ZMO1449 Mannitol dehydrogenase domain protein in Zymomonas mobilis

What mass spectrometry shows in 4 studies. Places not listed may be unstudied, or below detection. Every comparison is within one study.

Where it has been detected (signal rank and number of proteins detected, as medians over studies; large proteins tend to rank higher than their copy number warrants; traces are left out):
cultured cells | rank 910 of 1400 (3 studies, 400 to 1000)

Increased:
cellobiose-adapted growth vs glucose growth [cell pellets of Zymomonas mobilis ZM4 expressing Caulobacter crescentus glycosyl hydrolase GH3]: 3.4-fold (n=3)
cellobiose-adapted growth vs glucose growth [extracellular fraction (culture supernatant) of Zymomonas mobilis ZM4 expressing Caulobacter crescentus glycosyl hydrolase GH3]: 1.8-fold (n=3)
6 h vs first sample during ammonium-limited shift to N2 fixation [anaerobic minimal-medium cultures of Zymomonas mobilis ZM4 grown on glucose]: 3.6-fold (n=3)
50% hydrolysate vs minimal medium [Zymomonas mobilis ZM4 cultures grown anaerobically]: 3.7-fold (n=3)
100% hydrolysate vs minimal medium [Zymomonas mobilis ZM4 cultures grown anaerobically]: 59-fold (n=3)
0.3 M ethanol vs untreated minimal medium [Zymomonas mobilis ZM4 cultures grown anaerobically]: 7-fold (n=3)
0.6 M ethanol vs untreated minimal medium [Zymomonas mobilis ZM4 cultures grown anaerobically]: 9.3-fold (n=3); this study has 3 more such comparisons